Storage cell proteins of Ramazzottius varieornatus after 120 min of rehydration from desiccation versus hydrated controls

Adult Ramazzottius varieornatus tardigrades were dried for 24 h at 33% relative humidity and then rewetted in water for 120 min. Their storage cells, which float in the body cavity and hold nutrient reserves, were then collected and compared with those from animals kept continuously moist. These cells tolerate drying, and the study follows how their proteome behaves during recovery.

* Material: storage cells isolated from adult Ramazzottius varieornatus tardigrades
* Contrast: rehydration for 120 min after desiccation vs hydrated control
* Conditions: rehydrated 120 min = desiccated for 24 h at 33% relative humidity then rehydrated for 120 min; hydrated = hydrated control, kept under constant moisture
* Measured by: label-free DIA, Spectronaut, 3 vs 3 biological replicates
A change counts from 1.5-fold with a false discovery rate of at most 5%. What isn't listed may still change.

Of 2811 proteins compared, none was higher and 2 lower in “rehydrated 120 min” than in “hydrated”.

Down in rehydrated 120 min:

| gene | description | fold change | same direction in |
| --- | --- | --- | --- |
| RvY_11899-1 | Uncharacterized protein | 77x | 3/3 |
| RvY_04733-1 | Uncharacterized protein | 4.6x | 3/3 |

Two proteins pass the test, both lower after rehydration and both uncharacterized. Because the controls were never dried, the differences reflect the full drying and rewetting cycle.